## Floc fraction of Daphnia infochemical-treated Scenedesmus subspicatus versus ASTM water controls at 2 h

Chemical cues from the grazer Daphnia magna cause the green microalga Scenedesmus subspicatus to flocculate. Cultures received Daphnia-conditioned water, and the settled floc fraction was collected 2 h later, an early stage the study calls the alarm phase. It is compared with whole cultures given plain ASTM water, the Daphnia culture medium. Proteins were identified through homologs in related green algae and cyanobacteria.

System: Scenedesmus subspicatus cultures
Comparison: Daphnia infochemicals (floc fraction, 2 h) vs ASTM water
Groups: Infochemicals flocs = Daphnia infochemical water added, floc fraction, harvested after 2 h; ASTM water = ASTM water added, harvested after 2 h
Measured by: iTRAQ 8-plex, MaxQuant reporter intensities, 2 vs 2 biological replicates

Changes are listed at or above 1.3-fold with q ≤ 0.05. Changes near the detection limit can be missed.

Of 100 proteins compared, 3 were higher and 2 lower in “Infochemicals flocs” than in “ASTM water”.

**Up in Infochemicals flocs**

| Gene name | Protein name | Organism | Fold change | Replicates agreeing |
| --- | --- | --- | --- | --- |
| CHLNCDRAFT_37294 | 40S ribosomal protein S5 | Chlorella variabilis | 1.7× | 2/2 |
| psaC | Photosystem I iron-sulfur center | Chlamydomonas reinhardtii | 1.5× | 2/2 |
| rps12 | 40S ribosomal protein S12 | Volvox carteri | 1.5× | 2/2 |

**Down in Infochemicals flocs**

| Gene name | Protein | Matched species | Fold change | Replicates agreeing |
| --- | --- | --- | --- | --- |
| COCSUDRAFT_36619 | Carboxypeptidase | Coccomyxa subellipsoidea | 1.4× | 2/2 |
| VOLCADRAFT_85406 | Porphobilinogen deaminase, chloroplastic | Volvox carteri | 1.3× | 2/2 |

A handful of proteins passed the test, all by small amounts. Ribosomal proteins S5 and S12 and the photosystem I subunit psaC rose, while a carboxypeptidase and porphobilinogen deaminase, a chlorophyll-pathway enzyme, fell. The floc cells were separated physically from the rest of the culture, so cell sorting by settling may contribute.